A0A287EQD6 (Uncharacterized protein) in Hordeum vulgare

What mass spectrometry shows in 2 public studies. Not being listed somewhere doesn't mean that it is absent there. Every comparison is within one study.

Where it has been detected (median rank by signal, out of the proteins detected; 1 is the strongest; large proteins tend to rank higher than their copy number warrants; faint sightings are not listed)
- root tip: rank 730 of 3900 (1 study)
- root: rank 780 of 1900 (1 study)
- shoot: rank 780 of 1800 (1 study)

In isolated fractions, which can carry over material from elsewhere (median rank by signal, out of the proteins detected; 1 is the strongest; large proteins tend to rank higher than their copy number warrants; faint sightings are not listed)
- root tip, chromosome-depleted fraction: rank 750 of 4200 (1 study)